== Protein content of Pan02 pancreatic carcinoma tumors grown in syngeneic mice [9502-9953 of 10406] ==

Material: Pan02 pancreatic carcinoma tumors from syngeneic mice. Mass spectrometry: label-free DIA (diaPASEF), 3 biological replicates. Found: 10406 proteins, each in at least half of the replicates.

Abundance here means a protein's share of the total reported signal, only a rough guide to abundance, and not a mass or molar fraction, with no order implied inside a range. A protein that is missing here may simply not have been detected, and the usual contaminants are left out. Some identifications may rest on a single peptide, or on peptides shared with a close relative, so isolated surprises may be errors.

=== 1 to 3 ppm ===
symbol	protein
Abca8b	ABC-type organic anion transporter ABCA8B
Abcg3	ATP-binding cassette sub-family G member 3
Acss3	Acyl-CoA synthetase short-chain family member 3, mitochondrial
Amotl1	Angiomotin-like protein 1
Ankrd26	Ankyrin repeat domain-containing protein 26
Arhgap26	Rho GTPase-activating protein 26
Arl5b	ADP-ribosylation factor-like protein 5B
Aste1	Single-strand DNA endonuclease ASTE1
Atf6	Cyclic AMP-dependent transcription factor ATF-6 alpha
Atp10a	Phospholipid-transporting ATPase VA
Atxn7	Ataxin-7
Bbc3	Bcl-2-binding component 3
Bche	Cholinesterase
Bcor	BCL-6 corepressor
Bicral	BRD4-interacting chromatin-remodeling complex-associated protein-like
Cacnb3	Voltage-dependent L-type calcium channel subunit beta-3
Camsap3	Calmodulin-regulated spectrin-associated protein 3
Ccdc126	Coiled-coil domain-containing protein 126
Ccdc32	Coiled-coil domain-containing protein 32
Ccdc59	Thyroid transcription factor 1-associated protein 26
Cdc20	Cell division cycle protein 20 homolog
Cdca2	Cell division cycle-associated protein 2
Cdkl5	Cyclin-dependent kinase-like 5
Cenpm	Centromere protein M
Cenps	Centromere protein S
Cenpt	Centromere protein T
Cep162	Centrosomal protein of 162 kDa
Chst1	Carbohydrate sulfotransferase 1
Cntrl	Centriolin
Coa5	Cytochrome c oxidase assembly factor 5
Crebrf	CREB3 regulatory factor
Cry2	Cryptochrome-2
Cth	Cystathionine gamma-lyase
Ctsw	Cathepsin W
Dcx	Neuronal migration protein doublecortin
Ddb2	DNA damage-binding protein 2
Def8	Differentially expressed in FDCP 8
Dgcr6	Protein DGCR6
Dph3	Diphthamide biosynthesis protein 3
Dtl	Denticleless protein homolog
Efs	Embryonal Fyn-associated substrate
Enkd1	Enkurin domain-containing protein 1
Ephb6	Ephrin type-B receptor 6
Eva1b	Protein eva-1 homolog B
F11	Coagulation factor XI
Fam83f	Protein FAM83F
Fbxl19	F-box/LRR-repeat protein 19
Fbxo31	F-box only protein 31
Fbxo46	F-box only protein 46
Fgfr4	Fibroblast growth factor receptor 4
Fhl5	Four and a half LIM domains protein 5
Fibin	Fin bud initiation factor homolog
Foxc1	Forkhead box protein C1
Fsaf1	40S small subunit processome assembly factor 1
Galnt6	Polypeptide N-acetylgalactosaminyltransferase 6
Gchfr	GTP cyclohydrolase 1 feedback regulatory protein
Ginm1	Glycoprotein integral membrane protein 1
Gp5	Platelet glycoprotein V
Gpatch2l	G patch domain-containing protein 2-like
Gpihbp1	Glycosylphosphatidylinositol-anchored high density lipoprotein-binding protein 1
Gpnmb	Transmembrane glycoprotein NMB
Gria4	Glutamate receptor 4
Gtdc1	tRNA-queuosine alpha-mannosyltransferase
Gucy1a1	Guanylate cyclase soluble subunit alpha-1
Iftap	Intraflagellar transport-associated protein
Ighv1-61	Ig heavy chain V region 3
Ikzf3	Zinc finger protein Aiolos
Il1b	Interleukin-1 beta
Insc	Protein inscuteable homolog
Kiaa1549	UPF0606 protein KIAA1549
Kif18b	Kinesin-like protein KIF18B
Klf16	Krueppel-like factor 16
Klf5	Krueppel-like factor 5
Kmt2e	Inactive histone-lysine N-methyltransferase 2E
Leng1	Leukocyte receptor cluster member 1 homolog
Limk1	LIM domain kinase 1
Lmod1	Leiomodin-1
Lpar2	Lysophosphatidic acid receptor 2
Lrch2	Leucine-rich repeat and calponin homology domain-containing protein 2
Lrp8	Low-density lipoprotein receptor-related protein 8
Ly6g	Lymphocyte antigen 6G
Lyz1	Lysozyme C-1
Map3k15	Mitogen-activated protein kinase kinase kinase 15
Mapkbp1	Mitogen-activated protein kinase-binding protein 1
Megf8	Multiple epidermal growth factor-like domains protein 8
Mier2	Mesoderm induction early response protein 2
Mogat2	2-acylglycerol O-acyltransferase 2
Ms4a6c	Membrane-spanning 4-domains subfamily A member 6C
Msantd4	Myb/SANT-like DNA-binding domain-containing protein 4
Mtfmt	Methionyl-tRNA formyltransferase, mitochondrial
Mus81	Structure-specific endonuclease subunit MUS81
Mzb1	Marginal zone B- and B1-cell-specific protein
Nectin4	Nectin-4
Neu2	Sialidase-2
Nlrc4	NLR family CARD domain-containing protein 4
Nr4a1	Nuclear receptor subfamily 4 group A member 1
Odc1	Ornithine decarboxylase
Papln	Papilin
Parp8	Protein mono-ADP-ribosyltransferase PARP8
Patj	InaD-like protein
Pcgf6	Polycomb group RING finger protein 6
Pde5a	cGMP-specific 3',5'-cyclic phosphodiesterase
Pex39	Peroxisomal biogenesis factor 39
Piga	Phosphatidylinositol N-acetylglucosaminyltransferase subunit A
Pitpnm2	Membrane-associated phosphatidylinositol transfer protein 2
Pkd1l1	Polycystin-1-like protein 1
Pkdcc	Extracellular tyrosine-protein kinase PKDCC
Plpp7	Inactive phospholipid phosphatase 7
Ppp3cc	Serine/threonine-protein phosphatase 2B catalytic subunit gamma isoform
Prelid3b	PRELI domain containing protein 3B
Prickle3	Prickle planar cell polarity protein 3
Prmt2	Protein arginine N-methyltransferase 2
Q8VCE4	Uncharacterized protein C9orf40 homolog
Resf1	Retroelement silencing factor 1
Rnf6	E3 ubiquitin-protein ligase RNF6
rp9	Retinitis pigmentosa 9 protein homolog
Rsad1	Radical S-adenosyl methionine domain-containing protein 1, mitochondrial
Rwdd2b	RWD domain-containing protein 2B
Sac3d1	SAC3 domain-containing protein 1
Sanbr	SANT and BTB domain regulator of class switch recombination
Sdc2	Syndecan-2
Sesn1	Sestrin-1
Sh2b3	SH2B adapter protein 3
Sh3tc2	SH3 domain and tetratricopeptide repeat-containing protein 2
Slc1a3	Excitatory amino acid transporter 1
Slc35e2a	Solute carrier family 35 member E2A
Slco4a1	Solute carrier organic anion transporter family member 4A1
Smim13	Small integral membrane protein 13
Smoc2	SPARC-related modular calcium-binding protein 2
Spag5	Sperm-associated antigen 5
Spred1	Sprouty-related, EVH1 domain-containing protein 1
Syngr3	Synaptogyrin-3
Syp	Synaptophysin
Taf1b	TATA box-binding protein-associated factor RNA polymerase I subunit B
Tbc1d12	TBC1 domain family member 12
TCAIM	T-cell activation inhibitor, mitochondrial
Tfr2	Transferrin receptor protein 2
Tm7sf2	Delta(14)-sterol reductase TM7SF2
Tma7	Translation machinery-associated protein 7
Tmem94	Transmembrane protein 94
Tnfaip1	BTB/POZ domain-containing adapter for CUL3-mediated RhoA degradation protein 2
Top3a	DNA topoisomerase 3-alpha
Traf3ip3	TRAF3-interacting JNK-activating modulator
Trmt2b	tRNA (uracil-5-)-methyltransferase homolog B
Ttc12	Tetratricopeptide repeat protein 12
Twist1	Twist-related protein 1
Tyro3	Tyrosine-protein kinase receptor TYRO3
Usp54	Ubiquitin carboxyl-terminal hydrolase 54
Wee1	Wee1-like protein kinase
Yod1	Ubiquitin thioesterase OTU1
Zap70	Tyrosine-protein kinase ZAP-70
Zbtb14	Zinc finger and BTB domain-containing protein 14
Zbtb43	Zinc finger and BTB domain-containing protein 43
Zc3h8	Zinc finger CCCH domain-containing protein 8
Zik1	Zinc finger protein interacting with ribonucleoprotein K
Zmiz2	Zinc finger MIZ domain-containing protein 2
Znf185	Zinc finger protein 185
Znf316	Zinc finger protein 316
Znf335	Zinc finger protein 335
Znf354b	Zinc finger protein 354B
Znf394	Zinc finger protein 394
Znf513	Zinc finger protein 513
Znf524	Zinc finger protein 524
Znf629	Zinc finger protein 629
Znf703	Zinc finger protein 703
Zranb3	DNA annealing helicase and endonuclease ZRANB3
Zrsr2-ps1	U2 small nuclear ribonucleoprotein auxiliary factor 35 kDa subunit-related protein 2-like
Zswim1	Zinc finger SWIM domain-containing protein 1

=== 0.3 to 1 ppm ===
gene	description
Abhd14a	Protein ABHD14A
Acsbg1	Long-chain-fatty-acid--CoA ligase ACSBG1
Adamtsl1	ADAMTS-like protein 1
Adgrg1	Adhesion G-protein coupled receptor G1
Afmid	Kynurenine formamidase
Ajuba	LIM domain-containing protein ajuba
Ankrd11	Ankyrin repeat domain-containing protein 11
Aox4	Aldehyde oxidase 4
Ap1s3	AP-1 complex subunit sigma-3
Apof	Apolipoprotein F
Arhgap28	Rho GTPase-activating protein 28
Arhgap32	Rho GTPase-activating protein 32
Asb1	Ankyrin repeat and SOCS box protein 1
Atat1	Alpha-tubulin N-acetyltransferase 1
Atg16l2	Protein Atg16l2
Avil	Advillin
Bcl3	B-cell lymphoma 3 protein homolog
Bnc2	Zinc finger protein basonuclin-2
Brca2	Breast cancer type 2 susceptibility protein homolog
Bub1	Mitotic checkpoint serine/threonine-protein kinase BUB1
Ca4	Carbonic anhydrase 4
Cachd1	VWFA and cache domain-containing protein 1
Cacng1	Voltage-dependent calcium channel gamma-1 subunit
Cchcr1	Coiled-coil alpha-helical rod protein 1
Ccl6	C-C motif chemokine 6
Ccl9	C-C motif chemokine 9
Cd4	T-cell surface glycoprotein CD4
Cdc25c	M-phase inducer phosphatase 3
Cdca7	Cell division cycle-associated protein 7
Cdh23	Cadherin-23
Cdt1	DNA replication factor Cdt1
Cebpg	CCAAT/enhancer-binding protein gamma
Cenpl	Centromere protein L
Chd9	Chromodomain-helicase-DNA-binding protein 9
Chfr	E3 ubiquitin-protein ligase CHFR
Clca2	Calcium-activated chloride channel regulator 2
Clec4e	C-type lectin domain family 4 member E
Clmp	CXADR-like membrane protein
Clspn	Claspin
Col6a4	Collagen alpha-4(VI) chain
Col9a1	Collagen alpha-1(IX) chain
Cpeb2	Cytoplasmic polyadenylation element-binding protein 2
Csf1	Macrophage colony-stimulating factor 1
Ctsf	Cathepsin F
Cxcr2	C-X-C chemokine receptor type 2
Ddc	Aromatic-L-amino-acid decarboxylase
Ddit4	DNA damage-inducible transcript 4 protein
Dgkd	Diacylglycerol kinase delta
Dkk3	Dickkopf-related protein 3
Dnajb5	DnaJ homolog subfamily B member 5
Dnajc28	DnaJ homolog subfamily C member 28
Dnmt3b	DNA (cytosine-5)-methyltransferase 3B
Dqx1	ATP-dependent RNA helicase homolog DQX1
Dtwd1	tRNA-uridine aminocarboxypropyltransferase 1
Dusp7	Dual specificity protein phosphatase 7
Dzip3	E3 ubiquitin-protein ligase DZIP3
E4f1	Transcription factor E4F1
Ebf1	Transcription factor COE1
Ecm2	Extracellular matrix protein 2
Ednrb	Endothelin receptor type B
Efna1	Ephrin-A1
Eif4ebp2	Eukaryotic translation initiation factor 4E-binding protein 2
Ensa	Alpha-endosulfine
Epb41l4a	Band 4.1-like protein 4A
Epha3	Ephrin type-A receptor 3
Etv3	ETS translocation variant 3
Fam219b	Protein FAM219B
Fbln7	Fibulin-7
Fgd1	FYVE, RhoGEF and PH domain-containing protein 1
Fgd4	FYVE, RhoGEF and PH domain-containing protein 4
Fhip1a	FHF complex subunit HOOK-interacting protein 1A
Flrt3	Leucine-rich repeat transmembrane protein FLRT3
Frem1	FRAS1-related extracellular matrix protein 1
Fstl3	Follistatin-related protein 3
Gata6	Transcription factor GATA-6
Gimap8	GTPase IMAP family member 8
Gkap1	G kinase-anchoring protein 1
Gp9	Platelet glycoprotein IX
Gpr65	G-protein coupled receptor 65
Grk3	G protein-coupled receptor kinase 3
Gtse1	G2 and S phase-expressed protein 1
Gzf1	GDNF-inducible zinc finger protein 1
H2bc14/H2bc18	Histone H2B type 1-M
Haao	3-hydroxyanthranilate 3,4-dioxygenase
Habp4	Intracellular hyaluronan-binding protein 4
Hal	Histidine ammonia-lyase
Hbp1	HMG box-containing protein 1
Helq	Helicase POLQ-like
Hipk1	Homeodomain-interacting protein kinase 1
Hlx	H2.0-like homeobox protein
Hmga1	High mobility group protein HMG-I/HMG-Y
Hoxd8	Homeobox protein Hox-D8
Hyal1	Hyaluronidase-1
Iffo2	Intermediate filament family orphan 2
Ift88	Intraflagellar transport protein 88 homolog
Il12rb1	Interleukin-12 receptor subunit beta-1
Inip	SOSS complex subunit C
Irs2	Insulin receptor substrate 2
Itga8	Integrin alpha-8
Jaml	Junctional adhesion molecule-like
Jcad	Junctional cadherin 5-associated protein
Kdm6b	Lysine-specific demethylase 6B
Kdm8	Bifunctional peptidase and arginyl-hydroxylase JMJD5
Kiaa1328	Protein hinderin
Kif1a	Kinesin-like protein KIF1A
Kif3c	Kinesin-like protein KIF3C
Klhl6	Kelch-like protein 6
Kmt5c	Histone-lysine N-methyltransferase KMT5C
Laptm5	Lysosomal-associated transmembrane protein 5
Lect2	Leukocyte cell-derived chemotaxin-2
Leng9	Leukocyte receptor cluster member 9
Ltbr	Tumor necrosis factor receptor superfamily member 3
Maml1	Mastermind-like protein 1
Mark1	Serine/threonine-protein kinase MARK1
Mark4	MAP/microtubule affinity-regulating kinase 4
Mcm10	Protein MCM10 homolog
Mefv	Pyrin
Megf6	Multiple epidermal growth factor-like domains protein 6
Mga	MAX gene-associated protein
Mid2	Probable E3 ubiquitin-protein ligase MID2
Mier3	Mesoderm induction early response protein 3
Miga1	Mitoguardin 1
Mis18a	Protein Mis18-alpha
Mknk2	MAP kinase-interacting serine/threonine-protein kinase 2
Mlxip	MLX-interacting protein
Mrpl52	Large ribosomal subunit protein mL52
Msantd3	Myb/SANT-like DNA-binding domain-containing protein 3
Msi1	RNA-binding protein Musashi homolog 1
Msl3	MSL complex subunit 3
Mterf1b/Mterf1a	Transcription termination factor 1b, mitochondrial
Mtnap1	Mitochondrial nucleoid-associated protein 1
Nek8	Serine/threonine-protein kinase Nek8
Nfkbil1	NF-kappa-B inhibitor-like protein 1
Nhsl2	NHS-like protein 2
Nlrc5	Protein NLRC5
Nlrp4c	NACHT, LRR and PYD domains-containing protein 4C
Nlrp6	NACHT, LRR and PYD domains-containing protein 6
Notch1	Neurogenic locus notch homolog protein 1
Nr4a3	Nuclear receptor subfamily 4 group A member 3
Nrif1	Neurotrophin receptor-interacting factor 1
Nrros	Transforming growth factor beta activator LRRC33
Nt5m	5'(3')-deoxyribonucleotidase, mitochondrial
Ntn1	Netrin-1
Nudt15	Nucleotide triphosphate diphosphatase NUDT15
Obscn	Obscurin
Odf2	Outer dense fiber protein 2
Osbpl10	Oxysterol-binding protein-related protein 10
Otud5	OTU domain-containing protein 5
Pank1	Pantothenate kinase 1
Pck1	Phosphoenolpyruvate carboxykinase, cytosolic [GTP]
Pcolce2	Procollagen C-endopeptidase enhancer 2
Pde1b	Dual specificity calcium/calmodulin-dependent 3',5'-cyclic nucleotide phosphodiesterase 1B
Pdgfb	Platelet-derived growth factor subunit B
Pdss1	All trans-polyprenyl-diphosphate synthase PDSS1
Peli1	E3 ubiquitin-protein ligase pellino homolog 1
Phf20	PHD finger protein 20
Phyhipl	Phytanoyl-CoA hydroxylase-interacting protein-like
Pip5k1b	Phosphatidylinositol 4-phosphate 5-kinase type-1 beta
Pkp3	Plakophilin-3
Pla2g12a	Group XIIA secretory phospholipase A2
Plb1	Phospholipase B1, membrane-associated
Plek2	Pleckstrin-2
Plekha6	Pleckstrin homology domain-containing family A member 6
Plekhn1	Probable pleckstrin homology domain-containing family N member 1
Plxnc1	Plexin-C1
Polh	DNA polymerase eta
Poli	DNA polymerase iota
Polm	DNA-directed DNA/RNA polymerase mu
Ppp1r3a	Protein phosphatase 1 regulatory subunit 3A
Prdm4	PR domain zinc finger protein 4
Prkrip1	PRKR-interacting protein 1
Prss35	Inactive serine protease 35
Ptpn18	Tyrosine-protein phosphatase non-receptor type 18
Ptpn3	Tyrosine-protein phosphatase non-receptor type 3
Pttg1	Securin
Q8K207	Uncharacterized protein C1orf21 homolog
Q8K2W9	Uncharacterized protein C14orf93 homolog
Rab11fip3	Rab11 family-interacting protein 3
Rab3b	Ras-related protein Rab-3B
Rad54l2	Helicase ARIP4
Radx	RPA-related protein RADX
Rassf4	Ras association domain-containing protein 4
Rassf6	Ras association domain-containing protein 6
Rbm20	RNA-binding protein 20
Rcor2	REST corepressor 2
Reps2	RalBP1-associated Eps domain-containing protein 2
Rest	RE1-silencing transcription factor
Rexo1	RNA exonuclease 1 homolog
Rfesd	Rieske domain-containing protein
Rgn	Regucalcin
Rhpn2	Rhophilin-2
Rilp	Rab-interacting lysosomal protein
Rnf168	E3 ubiquitin-protein ligase RNF168
Rnf17	RING finger protein 17
Rnf19a	E3 ubiquitin-protein ligase RNF19A
Rnf4	E3 ubiquitin-protein ligase RNF4
Robo4	Roundabout homolog 4
Rps6ka6	Ribosomal protein S6 kinase alpha-6
Rpusd1	RNA pseudouridylate synthase domain-containing protein 1
Rtel1	Regulator of telomere elongation helicase 1
Rubcn	Run domain Beclin-1-interacting and cysteine-rich domain-containing protein
Rundc1	RUN domain-containing protein 1
Rybp	RING1 and YY1-binding protein
Sass6	Spindle assembly abnormal protein 6 homolog
Satb2	DNA-binding protein SATB2
Sdk1	Protein sidekick-1
Selp	P-selectin
Sema6d	Semaphorin-6D
Setd5	Histone-lysine N-methyltransferase SETD5
Sfrp2	Secreted frizzled-related protein 2
Sgcg	Gamma-sarcoglycan
Sgms2	Phosphatidylcholine:ceramide cholinephosphotransferase 2
Sgo1	Shugoshin 1
Sgo2a	Shugoshin 2A
Sh2d5	SH2 domain-containing protein 5
Six5	Homeobox protein SIX5
Skp2	S-phase kinase-associated protein 2
Slamf6	SLAM family member 6
Slamf7	SLAM family member 7
Slc19a2	Thiamine transporter 1
Slc22a15	Solute carrier family 22 member 15
Slc25a26	Mitochondrial S-adenosylmethionine carrier protein
Slc25a33	Solute carrier family 25 member 33
Slc49a3	Solute carrier family 49 member A3
Slc9b2	Sodium/hydrogen exchanger 9B2
Slfn2	Schlafen family member 2
Slx4	Structure-specific endonuclease subunit SLX4
Smpd3	Sphingomyelin phosphodiesterase 3
Snai1	Zinc finger protein SNAI1
Snn	Stannin
Sox4/Sox11	Transcription factor SOX-4
Sp2	Transcription factor Sp2
Spp2	Secreted phosphoprotein 24
Ssh2	Protein phosphatase Slingshot homolog 2
St3gal3	CMP-N-acetylneuraminate-beta-1,4-galactoside alpha-2,3-sialyltransferase
Stap2	Signal-transducing adaptor protein 2
Stc2	Stanniocalcin-2
Styx	Serine/threonine/tyrosine-interacting protein
Szrd1	SUZ RNA-binding domain-containing
Talpid3	Protein TALPID3
Tbx15	T-box transcription factor TBX15
Tef	Thyrotroph embryonic factor
Thrsp	Thyroid hormone-inducible hepatic protein
Thsd4	Thrombospondin type-1 domain-containing protein 4
Ticrr	Treslin
Tlr5	Toll-like receptor 5
Tmem127	Transmembrane protein 127
Tnfrsf26	Tumor necrosis factor receptor superfamily member 26
Tnrc6c	Trinucleotide repeat-containing gene 6C protein
Tprn	Taperin
Trir	Telomerase RNA component interacting RNase
Trpm6	Transient receptor potential cation channel subfamily M member 6
Tspan5	Tetraspanin-5
Tspyl1	Testis-specific Y-encoded-like protein 1
Ttll4	Tubulin monoglutamylase TTLL4
Tyr	Tyrosinase
Usp1	Ubiquitin carboxyl-terminal hydrolase 1
Usp37	Ubiquitin carboxyl-terminal hydrolase 37
Usp42	Ubiquitin carboxyl-terminal hydrolase 42
Vopp1	WW domain binding protein VOPP1
Wdr53	WD repeat-containing protein 53
Wnt5a/Wnt5b	Protein Wnt-5a
Wsb2	WD repeat and SOCS box-containing protein 2
Xrcc3	DNA repair protein XRCC3
Xylt1	Xylosyltransferase 1
Zbtb9	Zinc finger and BTB domain-containing protein 9
Zc3h12a	Endoribonuclease ZC3H12A
Zfp3	Zinc finger protein 3
Zfp58	Zinc finger protein 58
Zfp60	Zinc finger protein 60
Zfp646	Zinc finger protein 646
Zgrf1	5'-3' DNA helicase ZGRF1
Zkscan3	Zinc finger protein with KRAB and SCAN domains 3
Zmym5	Zinc finger MYM-type protein 5
Znf146	Zinc finger protein OZF
Znf235	Zinc finger protein 235
Znf276	Zinc finger protein 276
Znf608	Zinc finger protein 608
Znf628	Zinc finger protein 628
Znf654	Zinc finger protein 654
Znf664	Zinc finger protein 664
Znf691	Zinc finger protein 691
Znf827	Zinc finger protein 827
Zzz3	ZZ-type zinc finger-containing protein 3